Rhodotorula toruloides RHTO_04481 – 30S ribosomal protein s10

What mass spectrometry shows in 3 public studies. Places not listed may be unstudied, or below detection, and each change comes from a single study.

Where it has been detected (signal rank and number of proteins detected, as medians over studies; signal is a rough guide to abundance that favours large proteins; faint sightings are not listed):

* cultured cells  rank 540 of 2800 (3 studies, 530 to 1000)

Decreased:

* Rhodotorula toruloides CBS 14 cells grown in batch bioreactor cultures under nitrogen limitation | xylose vs glucose as sole carbon source | 2x (n=3)
* Rhodotorula toruloides cells grown on xylose in batch bioreactors | 120 h stationary phase vs 48 h exponential phase | 2.3x (n=3)
* Rhodotorula toruloides cells grown on xylose in batch bioreactors | 168 h late stationary phase vs 48 h exponential phase | 2.1x (n=3)